I79_012586 (Vesicle-trafficking protein SEC22b) in Cricetulus griseus

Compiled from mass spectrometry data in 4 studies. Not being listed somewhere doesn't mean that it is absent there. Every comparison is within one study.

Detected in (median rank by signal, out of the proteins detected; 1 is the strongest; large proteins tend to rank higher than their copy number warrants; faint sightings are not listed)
CHO-K1GS cells [#540 of 4700 (1 study)]
CHO-K1 cells [#1200 of 4400 (3 studies, 1000 to 1300)]

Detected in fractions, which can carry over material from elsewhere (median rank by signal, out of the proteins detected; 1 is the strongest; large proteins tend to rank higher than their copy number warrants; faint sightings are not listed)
CHO cells, subcellular fractions pooled [#300 of 4600 (1 study)]